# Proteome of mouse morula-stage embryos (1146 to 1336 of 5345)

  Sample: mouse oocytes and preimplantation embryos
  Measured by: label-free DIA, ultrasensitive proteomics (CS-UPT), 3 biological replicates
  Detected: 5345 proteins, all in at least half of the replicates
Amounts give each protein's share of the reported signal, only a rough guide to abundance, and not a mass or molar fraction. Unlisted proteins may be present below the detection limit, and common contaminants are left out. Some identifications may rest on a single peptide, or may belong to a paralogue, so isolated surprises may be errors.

{"rank": 1146, "gene_name": "Kgd4", "protein_name": "Alpha-ketoglutarate dehydrogenase component 4", "share (ppm)": 130}
{"rank": 1147, "gene_name": "Arf3/Arf1", "protein_name": "ADP-ribosylation factor 3", "share (ppm)": 130}
{"rank": 1148, "gene_name": "Actr1a", "protein_name": "Alpha-centractin", "share (ppm)": 130}
{"rank": 1149, "gene_name": "Kpna1", "protein_name": "Importin subunit alpha-5", "share (ppm)": 130}
{"rank": 1150, "gene_name": "Man2c1", "protein_name": "Alpha-mannosidase 2C1", "share (ppm)": 130}
{"rank": 1151, "gene_name": "Rnf185", "protein_name": "E3 ubiquitin-protein ligase RNF185", "share (ppm)": 130}
{"rank": 1152, "gene_name": "Atp5mg", "protein_name": "ATP synthase F(0) complex subunit g, mitochondrial", "share (ppm)": 130}
{"rank": 1153, "gene_name": "Cdc37", "protein_name": "Hsp90 co-chaperone Cdc37", "share (ppm)": 130}
{"rank": 1154, "gene_name": "Phf5a", "protein_name": "PHD finger-like domain-containing protein 5A", "share (ppm)": 130}
{"rank": 1155, "gene_name": "Glo1", "protein_name": "Lactoylglutathione lyase", "share (ppm)": 130}
{"rank": 1156, "gene_name": "Jup", "protein_name": "Junction plakoglobin", "share (ppm)": 130}
{"rank": 1157, "gene_name": "Vdac1", "protein_name": "Non-selective voltage-gated ion channel VDAC1", "share (ppm)": 130}
{"rank": 1158, "gene_name": "Ipo8", "protein_name": "Importin-8", "share (ppm)": 130}
{"rank": 1159, "gene_name": "Mlec", "protein_name": "Malectin", "share (ppm)": 130}
{"rank": 1160, "gene_name": "Ttll12", "protein_name": "Tubulin--tyrosine ligase-like protein 12", "share (ppm)": 130}
{"rank": 1161, "gene_name": "Upp1", "protein_name": "Uridine phosphorylase 1", "share (ppm)": 130}
{"rank": 1162, "gene_name": "Atg12", "protein_name": "Ubiquitin-like protein ATG12", "share (ppm)": 120}
{"rank": 1163, "gene_name": "Psmg1", "protein_name": "Proteasome assembly chaperone 1", "share (ppm)": 120}
{"rank": 1164, "gene_name": "Gulo", "protein_name": "L-gulonolactone oxidase", "share (ppm)": 120}
{"rank": 1165, "gene_name": "Cip2a", "protein_name": "Protein CIP2A", "share (ppm)": 120}
{"rank": 1166, "gene_name": "Hist2h2aa1", "protein_name": "Histone H2A type 2-A", "share (ppm)": 120}
{"rank": 1167, "gene_name": "Prpsap2", "protein_name": "Phosphoribosyl pyrophosphate synthase-associated protein 2", "share (ppm)": 120}
{"rank": 1168, "gene_name": "Atp6v1d", "protein_name": "V-type proton ATPase subunit D", "share (ppm)": 120}
{"rank": 1169, "gene_name": "Myo1c", "protein_name": "Unconventional myosin-Ic", "share (ppm)": 120}
{"rank": 1170, "gene_name": "Yrdc", "protein_name": "Threonylcarbamoyl-AMP synthase", "share (ppm)": 120}
{"rank": 1171, "gene_name": "Ddx46", "protein_name": "Probable ATP-dependent RNA helicase DDX46", "share (ppm)": 120}
{"rank": 1172, "gene_name": "Rrp12", "protein_name": "RRP12-like protein", "share (ppm)": 120}
{"rank": 1173, "gene_name": "Smarca4", "protein_name": "SWI/SNF-related matrix-associated actin-dependent regulator of chromatin subfamily A member 4", "share (ppm)": 120}
{"rank": 1174, "gene_name": "Tcea1", "protein_name": "Transcription elongation factor A protein 1", "share (ppm)": 120}
{"rank": 1175, "gene_name": "Ythdf2", "protein_name": "YTH domain-containing family protein 2", "share (ppm)": 120}
{"rank": 1176, "gene_name": "Ppp2ca", "protein_name": "Serine/threonine-protein phosphatase 2A catalytic subunit alpha isoform", "share (ppm)": 120}
{"rank": 1177, "gene_name": "Dbnl", "protein_name": "Drebrin-like protein", "share (ppm)": 120}
{"rank": 1178, "gene_name": "Map2k1", "protein_name": "Dual specificity mitogen-activated protein kinase kinase 1", "share (ppm)": 120}
{"rank": 1179, "gene_name": "Dnajc21", "protein_name": "DnaJ homolog subfamily C member 21", "share (ppm)": 120}
{"rank": 1180, "gene_name": "Hsd17b8", "protein_name": "(3R)-3-hydroxyacyl-CoA dehydrogenase", "share (ppm)": 120}
{"rank": 1181, "gene_name": "Polr2b", "protein_name": "DNA-directed RNA polymerase II subunit RPB2", "share (ppm)": 120}
{"rank": 1182, "gene_name": "Bzw1", "protein_name": "eIF5-mimic protein 2", "share (ppm)": 120}
{"rank": 1183, "gene_name": "Unc119b", "protein_name": "Protein unc-119 homolog B", "share (ppm)": 120}
{"rank": 1184, "gene_name": "Eif3f", "protein_name": "Eukaryotic translation initiation factor 3 subunit F", "share (ppm)": 120}
{"rank": 1185, "gene_name": "Coro1b", "protein_name": "Coronin-1B", "share (ppm)": 120}
{"rank": 1186, "gene_name": "Eps15l1", "protein_name": "Epidermal growth factor receptor substrate 15-like 1", "share (ppm)": 120}
{"rank": 1187, "gene_name": "Polr2g", "protein_name": "DNA-directed RNA polymerase II subunit RPB7", "share (ppm)": 120}
{"rank": 1188, "gene_name": "Cars2", "protein_name": "Probable cysteine--tRNA ligase, mitochondrial", "share (ppm)": 120}
{"rank": 1189, "gene_name": "Marcksl1", "protein_name": "MARCKS-related protein", "share (ppm)": 120}
{"rank": 1190, "gene_name": "Fhip1a", "protein_name": "FHF complex subunit HOOK-interacting protein 1A", "share (ppm)": 120}
{"rank": 1191, "gene_name": "Pgk2", "protein_name": "Phosphoglycerate kinase 2", "share (ppm)": 120}
{"rank": 1192, "gene_name": "Arpc2", "protein_name": "Actin-related protein 2/3 complex subunit 2", "share (ppm)": 120}
{"rank": 1193, "gene_name": "Psmd10", "protein_name": "26S proteasome non-ATPase regulatory subunit 10", "share (ppm)": 120}
{"rank": 1194, "gene_name": "Ppp6c", "protein_name": "Serine/threonine-protein phosphatase 6 catalytic subunit", "share (ppm)": 120}
{"rank": 1195, "gene_name": "Adsl", "protein_name": "Adenylosuccinate lyase", "share (ppm)": 120}
{"rank": 1196, "gene_name": "Slc12a7", "protein_name": "Solute carrier family 12 member 7", "share (ppm)": 120}
{"rank": 1197, "gene_name": "Fam3c", "protein_name": "Protein FAM3C", "share (ppm)": 120}
{"rank": 1198, "gene_name": "Dcaf8", "protein_name": "DDB1- and CUL4-associated factor 8", "share (ppm)": 120}
{"rank": 1199, "gene_name": "Sacm1l", "protein_name": "Phosphatidylinositol-3-phosphatase SAC1", "share (ppm)": 120}
{"rank": 1200, "gene_name": "Hcfc1", "protein_name": "Host cell factor 1", "share (ppm)": 120}
{"rank": 1201, "gene_name": "Snrpa1", "protein_name": "U2 small nuclear ribonucleoprotein A'", "share (ppm)": 120}
{"rank": 1202, "gene_name": "Myo6", "protein_name": "Unconventional myosin-VI", "share (ppm)": 120}
{"rank": 1203, "gene_name": "Uap1", "protein_name": "UDP-N-acetylhexosamine pyrophosphorylase", "share (ppm)": 120}
{"rank": 1204, "gene_name": "Micos10", "protein_name": "MICOS complex subunit Mic10", "share (ppm)": 120}
{"rank": 1205, "gene_name": "Supt16h", "protein_name": "FACT complex subunit SPT16", "share (ppm)": 120}
{"rank": 1206, "gene_name": "Hdlbp", "protein_name": "Vigilin", "share (ppm)": 120}
{"rank": 1207, "gene_name": "Matr3", "protein_name": "Matrin-3", "share (ppm)": 120}
{"rank": 1208, "gene_name": "Suz12", "protein_name": "Polycomb protein Suz12", "share (ppm)": 120}
{"rank": 1209, "gene_name": "Naa15", "protein_name": "N-alpha-acetyltransferase 15, NatA auxiliary subunit", "share (ppm)": 120}
{"rank": 1210, "gene_name": "Eef2k", "protein_name": "Eukaryotic elongation factor 2 kinase", "share (ppm)": 120}
{"rank": 1211, "gene_name": "Ppp1r12a", "protein_name": "Protein phosphatase 1 regulatory subunit 12A", "share (ppm)": 120}
{"rank": 1212, "gene_name": "Snrpa", "protein_name": "U1 small nuclear ribonucleoprotein A", "share (ppm)": 120}
{"rank": 1213, "gene_name": "Oxct1", "protein_name": "Succinyl-CoA:3-ketoacid coenzyme A transferase 1, mitochondrial", "share (ppm)": 120}
{"rank": 1214, "gene_name": "Ap2a1", "protein_name": "AP-2 complex subunit alpha-1", "share (ppm)": 120}
{"rank": 1215, "gene_name": "Ccar1", "protein_name": "Cell division cycle and apoptosis regulator protein 1", "share (ppm)": 120}
{"rank": 1216, "gene_name": "Cul4a", "protein_name": "Cullin-4A", "share (ppm)": 120}
{"rank": 1217, "gene_name": "Vapb", "protein_name": "Vesicle-associated membrane protein-associated protein B", "share (ppm)": 120}
{"rank": 1218, "gene_name": "Dctn2", "protein_name": "Dynactin subunit 2", "share (ppm)": 120}
{"rank": 1219, "gene_name": "Sf3a1", "protein_name": "Splicing factor 3A subunit 1", "share (ppm)": 120}
{"rank": 1220, "gene_name": "Prpf8", "protein_name": "Pre-mRNA-processing-splicing factor 8", "share (ppm)": 120}
{"rank": 1221, "gene_name": "Psma4", "protein_name": "Proteasome subunit alpha type-4", "share (ppm)": 120}
{"rank": 1222, "gene_name": "Suclg1", "protein_name": "Succinate--CoA ligase [ADP/GDP-forming] subunit alpha, mitochondrial", "share (ppm)": 120}
{"rank": 1223, "gene_name": "Lypla1", "protein_name": "Acyl-protein thioesterase 1", "share (ppm)": 120}
{"rank": 1224, "gene_name": "Cul3", "protein_name": "Cullin-3", "share (ppm)": 120}
{"rank": 1225, "gene_name": "Gpr161", "protein_name": "G-protein coupled receptor 161", "share (ppm)": 120}
{"rank": 1226, "gene_name": "Stt3a", "protein_name": "Dolichyl-diphosphooligosaccharide--protein glycosyltransferase subunit STT3A", "share (ppm)": 120}
{"rank": 1227, "gene_name": "Hdac6", "protein_name": "Protein deacetylase HDAC6", "share (ppm)": 120}
{"rank": 1228, "gene_name": "Dek", "protein_name": "Protein DEK", "share (ppm)": 120}
{"rank": 1229, "gene_name": "Rpl32", "protein_name": "Large ribosomal subunit protein eL32", "share (ppm)": 120}
{"rank": 1230, "gene_name": "Ireb2", "protein_name": "Iron-responsive element-binding protein 2", "share (ppm)": 120}
{"rank": 1231, "gene_name": "Pnpt1", "protein_name": "Polyribonucleotide nucleotidyltransferase 1, mitochondrial", "share (ppm)": 120}
{"rank": 1232, "gene_name": "Atp1b3", "protein_name": "Sodium/potassium-transporting ATPase subunit beta-3", "share (ppm)": 120}
{"rank": 1233, "gene_name": "Rrm1", "protein_name": "Ribonucleoside-diphosphate reductase large subunit", "share (ppm)": 120}
{"rank": 1234, "gene_name": "Tmem256", "protein_name": "Transmembrane protein 256", "share (ppm)": 120}
{"rank": 1235, "gene_name": "Clic4", "protein_name": "Chloride intracellular channel protein 4", "share (ppm)": 120}
{"rank": 1236, "gene_name": "Xrn2", "protein_name": "5'-3' exoribonuclease 2", "share (ppm)": 120}
{"rank": 1237, "gene_name": "Snrnp70", "protein_name": "U1 small nuclear ribonucleoprotein 70 kDa", "share (ppm)": 120}
{"rank": 1238, "gene_name": "Gclm", "protein_name": "Glutamate--cysteine ligase regulatory subunit", "share (ppm)": 120}
{"rank": 1239, "gene_name": "Slc25a10", "protein_name": "Mitochondrial dicarboxylate carrier", "share (ppm)": 110}
{"rank": 1240, "gene_name": "Nup54", "protein_name": "Nuclear pore complex protein Nup54", "share (ppm)": 110}
{"rank": 1241, "gene_name": "Cab39", "protein_name": "Calcium-binding protein 39", "share (ppm)": 110}
{"rank": 1242, "gene_name": "Adam10", "protein_name": "Disintegrin and metalloproteinase domain-containing protein 10", "share (ppm)": 110}
{"rank": 1243, "gene_name": "Rae1", "protein_name": "mRNA export factor", "share (ppm)": 110}
{"rank": 1244, "gene_name": "Wars1", "protein_name": "Tryptophan--tRNA ligase, cytoplasmic", "share (ppm)": 110}
{"rank": 1245, "gene_name": "Tomm20", "protein_name": "Mitochondrial import receptor subunit TOM20 homolog", "share (ppm)": 110}
{"rank": 1246, "gene_name": "Cep76", "protein_name": "Centrosomal protein of 76 kDa", "share (ppm)": 110}
{"rank": 1247, "gene_name": "Cyb5b", "protein_name": "Cytochrome b5 type B", "share (ppm)": 110}
{"rank": 1248, "gene_name": "Bclaf1", "protein_name": "Bcl-2-associated transcription factor 1", "share (ppm)": 110}
{"rank": 1249, "gene_name": "Tubb3", "protein_name": "Tubulin beta-3 chain", "share (ppm)": 110}
{"rank": 1250, "gene_name": "Pcca", "protein_name": "Propionyl-CoA carboxylase alpha chain, mitochondrial", "share (ppm)": 110}
{"rank": 1251, "gene_name": "Timm50", "protein_name": "Mitochondrial import inner membrane translocase subunit TIM50", "share (ppm)": 110}
{"rank": 1252, "gene_name": "Csnk2b", "protein_name": "Casein kinase II subunit beta", "share (ppm)": 110}
{"rank": 1253, "gene_name": "Ogt", "protein_name": "UDP-N-acetylglucosamine--peptide N-acetylglucosaminyltransferase 110 kDa subunit", "share (ppm)": 110}
{"rank": 1254, "gene_name": "Igf2bp2", "protein_name": "Insulin-like growth factor 2 mRNA-binding protein 2", "share (ppm)": 110}
{"rank": 1255, "gene_name": "Mtarc2", "protein_name": "Mitochondrial amidoxime reducing component 2", "share (ppm)": 110}
{"rank": 1256, "gene_name": "Mlf2", "protein_name": "Myeloid leukemia factor 2", "share (ppm)": 110}
{"rank": 1257, "gene_name": "Ddx27", "protein_name": "Probable ATP-dependent RNA helicase DDX27", "share (ppm)": 110}
{"rank": 1258, "gene_name": "Ssbp1", "protein_name": "Single-stranded DNA-binding protein, mitochondrial", "share (ppm)": 110}
{"rank": 1259, "gene_name": "Sae1", "protein_name": "SUMO-activating enzyme subunit 1", "share (ppm)": 110}
{"rank": 1260, "gene_name": "Teddm1a", "protein_name": "Transmembrane epididymal protein 1A", "share (ppm)": 110}
{"rank": 1261, "gene_name": "Lman1", "protein_name": "Protein ERGIC-53", "share (ppm)": 110}
{"rank": 1262, "gene_name": "Ddx42", "protein_name": "ATP-dependent RNA helicase DDX42", "share (ppm)": 110}
{"rank": 1263, "gene_name": "Nufip2", "protein_name": "FMR1-interacting protein NUFIP2", "share (ppm)": 110}
{"rank": 1264, "gene_name": "Stx12", "protein_name": "Syntaxin-12", "share (ppm)": 110}
{"rank": 1265, "gene_name": "Pgm2", "protein_name": "Phosphopentomutase", "share (ppm)": 110}
{"rank": 1266, "gene_name": "Nucb1", "protein_name": "Nucleobindin-1", "share (ppm)": 110}
{"rank": 1267, "gene_name": "Wdr77", "protein_name": "Methylosome protein WDR77", "share (ppm)": 110}
{"rank": 1268, "gene_name": "Nme2", "protein_name": "Nucleoside diphosphate kinase B", "share (ppm)": 110}
{"rank": 1269, "gene_name": "Kpna4", "protein_name": "Importin subunit alpha-3", "share (ppm)": 110}
{"rank": 1270, "gene_name": "Fasn", "protein_name": "Fatty acid synthase", "share (ppm)": 110}
{"rank": 1271, "gene_name": "Pdlim1", "protein_name": "PDZ and LIM domain protein 1", "share (ppm)": 110}
{"rank": 1272, "gene_name": "C3", "protein_name": "Complement C3", "share (ppm)": 110}
{"rank": 1273, "gene_name": "Ap3b1", "protein_name": "AP-3 complex subunit beta-1", "share (ppm)": 110}
{"rank": 1274, "gene_name": "Gm2a", "protein_name": "Ganglioside GM2 activator", "share (ppm)": 110}
{"rank": 1275, "gene_name": "Nrdc", "protein_name": "Nardilysin", "share (ppm)": 110}
{"rank": 1276, "gene_name": "Dlgap4", "protein_name": "Disks large-associated protein 4", "share (ppm)": 110}
{"rank": 1277, "gene_name": "Dpp3", "protein_name": "Dipeptidyl peptidase 3", "share (ppm)": 110}
{"rank": 1278, "gene_name": "Nampt", "protein_name": "Nicotinamide phosphoribosyltransferase", "share (ppm)": 110}
{"rank": 1279, "gene_name": "Tbrg1", "protein_name": "Transforming growth factor beta regulator 1", "share (ppm)": 110}
{"rank": 1280, "gene_name": "Tax1bp3", "protein_name": "Tax1-binding protein 3", "share (ppm)": 110}
{"rank": 1281, "gene_name": "Uap1l1", "protein_name": "UDP-N-acetylhexosamine pyrophosphorylase-like protein 1", "share (ppm)": 110}
{"rank": 1282, "gene_name": "Rars2", "protein_name": "Probable arginine--tRNA ligase, mitochondrial", "share (ppm)": 110}
{"rank": 1283, "gene_name": "Kifc1", "protein_name": "Kinesin-like protein KIFC1", "share (ppm)": 110}
{"rank": 1284, "gene_name": "Czib", "protein_name": "CXXC motif containing zinc binding protein", "share (ppm)": 110}
{"rank": 1285, "gene_name": "S100a9", "protein_name": "Protein S100-A9", "share (ppm)": 110}
{"rank": 1286, "gene_name": "Cnot3", "protein_name": "CCR4-NOT transcription complex subunit 3", "share (ppm)": 110}
{"rank": 1287, "gene_name": "Lmna", "protein_name": "Prelamin-A/C", "share (ppm)": 110}
{"rank": 1288, "gene_name": "Usp48", "protein_name": "Ubiquitin carboxyl-terminal hydrolase 48", "share (ppm)": 110}
{"rank": 1289, "gene_name": "Atl2", "protein_name": "Atlastin-2", "share (ppm)": 110}
{"rank": 1290, "gene_name": "Ppp1cb", "protein_name": "Serine/threonine-protein phosphatase PP1-beta catalytic subunit", "share (ppm)": 110}
{"rank": 1291, "gene_name": "Ift56", "protein_name": "Intraflagellar transport protein 56", "share (ppm)": 110}
{"rank": 1292, "gene_name": "Pik3cd", "protein_name": "Phosphatidylinositol 4,5-bisphosphate 3-kinase catalytic subunit delta isoform", "share (ppm)": 110}
{"rank": 1293, "gene_name": "Lypla2", "protein_name": "Acyl-protein thioesterase 2", "share (ppm)": 110}
{"rank": 1294, "gene_name": "Mtmr9", "protein_name": "Myotubularin-related protein 9", "share (ppm)": 110}
{"rank": 1295, "gene_name": "Htra2", "protein_name": "Serine protease HTRA2, mitochondrial", "share (ppm)": 110}
{"rank": 1296, "gene_name": "Pfas", "protein_name": "Phosphoribosylformylglycinamidine synthase", "share (ppm)": 110}
{"rank": 1297, "gene_name": "Ipo4", "protein_name": "Importin-4", "share (ppm)": 110}
{"rank": 1298, "gene_name": "Uck2", "protein_name": "Uridine-cytidine kinase 2", "share (ppm)": 110}
{"rank": 1299, "gene_name": "Psme3", "protein_name": "Proteasome activator complex subunit 3", "share (ppm)": 110}
{"rank": 1300, "gene_name": "Znf706", "protein_name": "Zinc finger protein 706", "share (ppm)": 110}
{"rank": 1301, "gene_name": "Ndufa13", "protein_name": "NADH dehydrogenase [ubiquinone] 1 alpha subcomplex subunit 13", "share (ppm)": 110}
{"rank": 1302, "gene_name": "Ckap2", "protein_name": "Cytoskeleton-associated protein 2", "share (ppm)": 110}
{"rank": 1303, "gene_name": "Lrpprc", "protein_name": "Leucine-rich PPR motif-containing protein, mitochondrial", "share (ppm)": 110}
{"rank": 1304, "gene_name": "Tmod3", "protein_name": "Tropomodulin-3", "share (ppm)": 110}
{"rank": 1305, "gene_name": "Dnajb1", "protein_name": "DnaJ homolog subfamily B member 1", "share (ppm)": 110}
{"rank": 1306, "gene_name": "Vps4b", "protein_name": "Vacuolar protein sorting-associated protein 4B", "share (ppm)": 110}
{"rank": 1307, "gene_name": "Mmab", "protein_name": "Corrinoid adenosyltransferase MMAB", "share (ppm)": 110}
{"rank": 1308, "gene_name": "Aip", "protein_name": "AH receptor-interacting protein", "share (ppm)": 110}
{"rank": 1309, "gene_name": "Cox5b", "protein_name": "Cytochrome c oxidase subunit 5B, mitochondrial", "share (ppm)": 110}
{"rank": 1310, "gene_name": "Naprt", "protein_name": "Nicotinate phosphoribosyltransferase", "share (ppm)": 110}
{"rank": 1311, "gene_name": "Cnot6l", "protein_name": "CCR4-NOT transcription complex subunit 6-like", "share (ppm)": 110}
{"rank": 1312, "gene_name": "Cc2d1b", "protein_name": "Coiled-coil and C2 domain-containing protein 1B", "share (ppm)": 110}
{"rank": 1313, "gene_name": "Srpra", "protein_name": "Signal recognition particle receptor subunit alpha", "share (ppm)": 110}
{"rank": 1314, "gene_name": "Srp19", "protein_name": "Signal recognition particle 19 kDa protein", "share (ppm)": 110}
{"rank": 1315, "gene_name": "Ppp2r2d", "protein_name": "Serine/threonine-protein phosphatase 2A 55 kDa regulatory subunit B delta isoform", "share (ppm)": 110}
{"rank": 1316, "gene_name": "Golga5", "protein_name": "Golgin subfamily A member 5", "share (ppm)": 110}
{"rank": 1317, "gene_name": "Ttc9c", "protein_name": "Tetratricopeptide repeat protein 9C", "share (ppm)": 110}
{"rank": 1318, "gene_name": "Parp1", "protein_name": "Poly [ADP-ribose] polymerase 1", "share (ppm)": 110}
{"rank": 1319, "gene_name": "Map2k2", "protein_name": "Dual specificity mitogen-activated protein kinase kinase 2", "share (ppm)": 110}
{"rank": 1320, "gene_name": "Hat1", "protein_name": "Histone acetyltransferase type B catalytic subunit", "share (ppm)": 110}
{"rank": 1321, "gene_name": "Ei24", "protein_name": "Etoposide-induced protein 2.4", "share (ppm)": 110}
{"rank": 1322, "gene_name": "Stx17", "protein_name": "Syntaxin-17", "share (ppm)": 110}
{"rank": 1323, "gene_name": "Hmgcs1", "protein_name": "Hydroxymethylglutaryl-CoA synthase, cytoplasmic", "share (ppm)": 100}
{"rank": 1324, "gene_name": "Nup133", "protein_name": "Nuclear pore complex protein Nup133", "share (ppm)": 100}
{"rank": 1325, "gene_name": "Pip4k2c", "protein_name": "Phosphatidylinositol 5-phosphate 4-kinase type-2 gamma", "share (ppm)": 100}
{"rank": 1326, "gene_name": "Rfpl4a", "protein_name": "Ret finger protein-like 4A", "share (ppm)": 100}
{"rank": 1327, "gene_name": "Ugp2", "protein_name": "UTP--glucose-1-phosphate uridylyltransferase", "share (ppm)": 100}
{"rank": 1328, "gene_name": "Aimp2", "protein_name": "Aminoacyl tRNA synthase complex-interacting multifunctional protein 2", "share (ppm)": 100}
{"rank": 1329, "gene_name": "Acaa1a", "protein_name": "3-ketoacyl-CoA thiolase A, peroxisomal", "share (ppm)": 100}
{"rank": 1330, "gene_name": "Nfs1", "protein_name": "Cysteine desulfurase", "share (ppm)": 100}
{"rank": 1331, "gene_name": "Gnpda1", "protein_name": "Glucosamine-6-phosphate deaminase 1", "share (ppm)": 100}
{"rank": 1332, "gene_name": "Gcn1", "protein_name": "Stalled ribosome sensor GCN1", "share (ppm)": 100}
{"rank": 1333, "gene_name": "Grpel1", "protein_name": "GrpE protein homolog 1, mitochondrial", "share (ppm)": 100}
{"rank": 1334, "gene_name": "Rps6ka1", "protein_name": "Ribosomal protein S6 kinase alpha-1", "share (ppm)": 100}
{"rank": 1335, "gene_name": "Rrp9", "protein_name": "U3 small nucleolar RNA-interacting protein 2", "share (ppm)": 100}
{"rank": 1336, "gene_name": "Plk1", "protein_name": "Serine/threonine-protein kinase PLK1", "share (ppm)": 100}